## Uncharacterized protein (A0A287QN80) in Hordeum vulgare

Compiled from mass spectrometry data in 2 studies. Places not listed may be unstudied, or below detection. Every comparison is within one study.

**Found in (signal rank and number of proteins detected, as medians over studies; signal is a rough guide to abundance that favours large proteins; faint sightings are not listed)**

* root: no. 660 of 1900 (1 study)
* root tip: no. 1400 of 3900 (1 study)
* shoot: no. 1200 of 1800 (1 study)

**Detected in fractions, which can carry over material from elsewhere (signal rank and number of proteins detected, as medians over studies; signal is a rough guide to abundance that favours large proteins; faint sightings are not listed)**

* root tip, chromosome-depleted fraction: no. 1200 of 4200 (1 study)

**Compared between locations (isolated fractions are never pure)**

* shoot vs root, untreated [Hordeum vulgare]: 1.7x lower (n=3)